TG 12:0_18:3_18:3

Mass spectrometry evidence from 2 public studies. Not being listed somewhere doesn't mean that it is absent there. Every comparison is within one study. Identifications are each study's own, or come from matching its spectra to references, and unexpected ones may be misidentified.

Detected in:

* skeletal muscle (Danio rerio) [1 study]
* subcutaneous adipose tissue (Homo sapiens) [1 study]
* visceral adipose tissue (Homo sapiens) [1 study]